## Wall-associated receptor kinase 2 (WAK2) in Arabidopsis thaliana [Q9LMP1]

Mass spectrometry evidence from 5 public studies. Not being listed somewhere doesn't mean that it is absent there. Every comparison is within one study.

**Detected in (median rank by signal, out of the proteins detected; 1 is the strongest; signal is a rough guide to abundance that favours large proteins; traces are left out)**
• whole plant [#6900 of 10000 (1 study)]

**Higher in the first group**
• leaves of 28-day-old Arabidopsis thaliana plants | pNHP1 line vs wild type | 3.1× (n=3)
• leaves of 28-day-old Arabidopsis thaliana plants | pNHP2 line vs wild type | 3.4× (n=3)
• 12-day-old Arabidopsis thaliana seedlings | snap33-1 mutant vs wild type | 4.9× (n=3)

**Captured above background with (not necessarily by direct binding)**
• anti-GFP pull-downs from leaves of adult Arabidopsis thaliana plants inoculated with Pseudomonas syringae pv. tomato DC3000 hrcC- | YFP-RH3 pull-down vs untransformed control, Pst DC3000 hrcC- inoculated | quantified only in RH3 hrcC- (n=3)
• anti-GFP pull-downs from leaves of adult Arabidopsis thaliana plants inoculated with Pseudomonas syringae pv. tomato DC3000 (HopZ1a) | YFP-RH3 pull-down vs untransformed control, Pst DC3000 (HopZ1a) inoculated | quantified only in RH3 HopZ1a (n=3)
• anti-GFP pull-downs from three-week-old Arabidopsis thaliana plants | SWP73B-YFP pull-down vs YFP-only control | 2.1× (n=6)